Title: Usp42 – Ubiquitin carboxyl-terminal hydrolase 42 in Mus musculus

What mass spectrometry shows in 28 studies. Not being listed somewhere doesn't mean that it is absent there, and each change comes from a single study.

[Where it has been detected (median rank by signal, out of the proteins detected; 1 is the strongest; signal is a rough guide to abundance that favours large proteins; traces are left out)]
round spermatids  #2100 of 6100 (2 studies, 1800 to 2500)
somites  #2700 of 7500 (1 study)
anterior presomitic mesoderm  #3000 of 7500 (1 study)
mini-oocytes  #2700 of 6000 (1 study)
posterior presomitic mesoderm  #3300 of 7400 (1 study)
spermatogonia  #4000 of 7300 (1 study)
testis  #3900 of 6800 (2 studies, 3600 to 4300)
CD8+ T cells  #4300 of 7900 (1 study)
B16-F10 cells  #4500 of 7400 (1 study)
ovary  #4700 of 7900 (1 study)
Neuro-2a cells  #4600 of 7200 (2 studies, 4300 to 4900)
spermatocytes  #4700 of 7000 (1 study)
hepatoma cells  #5400 of 8600 (1 study)

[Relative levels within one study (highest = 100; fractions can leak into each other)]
fractions of neural stem cells: nucleus 100, whole 27, cytosol 12

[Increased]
activated vs naive [primary B cells from mouse lymph nodes]: quantified only in Activated control (n=3)
TLR9 ligand added vs none, in wild-type B cells stimulated with anti-IgM and anti-CD40 [splenic CD23+ B cells from mice, purified and stimulated in vitro]: 1.4-fold (n=4)
Compound 27 Elovl1 inhibitor (5 days) vs vehicle [cytoplasmic fraction of bone marrow cells from INR leukemic mice co-cultured with bone marrow endothelial cells]: 1.6-fold (n=3)
CD3/CD28 activation for 24 h vs non-stimulated, empty vector [primary CD4+ T cells from mice transduced with an empty vector]: 1.7-fold (n=4)
CD3/CD28 activation for 48 h vs non-stimulated, empty vector [primary CD4+ T cells from mice transduced with an empty vector]: 1.8-fold (n=4)
CD3/CD28 stimulation for 48 h vs not stimulated, Foxk1 knockout [CD8+ T cells from wild-type mice]: 3.3-fold (n=4)
wild-type C. rodentium-attached cells (6 dpi) vs uninfected [EpCAM+ colonic epithelial cells sorted from distal colon of C57BL/6 mice]: 1.5-fold (n=3)
96 h vs 0 h [mouse embryonic stem cell-derived gastruloids]: quantified only in 96 h (n=3)
Lrrc58 siRNA B vs scramble siRNA [primary hepatocytes isolated from mouse liver, cultured]: 1.5-fold (n=5)
CpG vs mock [MutuDC dendritic cell line from mouse]: 2.8-fold (n=3)
round spermatids vs late diplotene spermatocytes [sorted male germ cells from mouse testis]: 2.3-fold (n=3)
zygotene vs leptotene spermatocytes [sorted male germ cells from mouse testis]: 3.6-fold (n=3)
early pachytene vs zygotene spermatocytes [sorted male germ cells from mouse testis]: 1.6-fold (n=3)

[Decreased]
MYCi361 vs untreated, both activated [primary B cells from mouse lymph nodes]: 1.8-fold (n=3)
IL-4 and IL-33 vs untreated [cultured primary mouse mast cells]: 2.2-fold (n=4)
IgE, IL-4 and IL-33 vs untreated [cultured primary mouse mast cells]: 3.1-fold (n=4)

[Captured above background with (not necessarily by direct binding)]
BirA*-Roquin-1 pull-down vs BirA* alone [streptavidin pull-downs of BirA*-fusion proximity labeling in mouse embryonic fibroblasts (MEFs)]: 7.9-fold (n=4)

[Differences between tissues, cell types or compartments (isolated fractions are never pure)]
nucleus vs whole cell input [mouse neural stem cells]: 3.8-fold higher (n=4)
nucleus vs cytosol [mouse neural stem cells]: 7.9-fold higher (n=4)

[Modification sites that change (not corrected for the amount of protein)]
S1227 phosphorylation (B2RQC2): JAK2 V617F vs wild-type JAK2, both untreated [mouse Ba/F3 pro-B cells expressing JAK2]: 1.8-fold higher (n=4)
S1227 phosphorylation (B2RQC2): EPO vs untreated, wild-type JAK2 [mouse Ba/F3 pro-B cells expressing JAK2]: 1.5-fold higher (n=4)
S1227 phosphorylation (B2RQC2): ruxolitinib and EPO vs EPO alone, wild-type JAK2 [mouse Ba/F3 pro-B cells expressing JAK2]: 1.9-fold lower (n=4)
S1227 phosphorylation (B2RQC2): quizartinib (24 h) vs untreated [mouse Ba/F3 cells expressing FLT3-ITD with the insertion in the juxtamembrane domain]: 2.5-fold lower (n=4)
S1230 phosphorylation (B2RQC2): quizartinib (24 h) vs untreated [mouse Ba/F3 cells expressing FLT3-ITD with the insertion in the juxtamembrane domain]: 2.5-fold lower (n=4)
S1234 phosphorylation (B2RQC2): JAK2 V617F vs wild-type JAK2, both untreated [mouse Ba/F3 pro-B cells expressing JAK2]: 1.9-fold higher (n=4)
S1234 phosphorylation (B2RQC2): EPO vs untreated, wild-type JAK2 [mouse Ba/F3 pro-B cells expressing JAK2]: 1.7-fold higher (n=4)
S1234 phosphorylation (B2RQC2): ruxolitinib and EPO vs EPO alone, wild-type JAK2 [mouse Ba/F3 pro-B cells expressing JAK2]: 2-fold lower (n=4)
S1234 phosphorylation (B2RQC2): quizartinib (24 h) vs untreated [mouse Ba/F3 cells expressing FLT3-ITD with the insertion in the juxtamembrane domain]: 2.2-fold lower (n=4)
S74 phosphorylation (B2RQC2): EPO vs untreated, wild-type JAK2 [mouse Ba/F3 pro-B cells expressing JAK2]: 1.8-fold higher (n=4)
S74 phosphorylation (B2RQC2): 32 °C vs 37 °C, both in 350 mOsm/l medium [quiescent primary lung fibroblasts from mice, grown to confluence in culture]: 1.4-fold higher (n=2)
S936 phosphorylation (B2RQC2): 72 h of epiblast-like cell induction vs untreated [mouse embryonic stem cells (E14TG2a) differentiated towards epiblast-like cells]: 2.3-fold higher (n=4)